# Sus scrofa GNG5 (Guanine nucleotide-binding protein subunit gamma) [A0A287B6W0]

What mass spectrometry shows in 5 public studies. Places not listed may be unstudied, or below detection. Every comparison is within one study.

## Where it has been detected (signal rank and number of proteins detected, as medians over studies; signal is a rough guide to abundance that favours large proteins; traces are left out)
lung	no. 440 of 920 (1 study)
pancreas	no. 1100 of 6000 (1 study)
anterior pituitary cells	no. 3900 of 6400 (1 study)
lung	no. 4200 of 6100 (1 study)

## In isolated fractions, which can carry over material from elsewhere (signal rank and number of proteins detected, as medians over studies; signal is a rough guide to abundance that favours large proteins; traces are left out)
seminal plasma, extracellular vesicles	no. 330 of 1700 (1 study)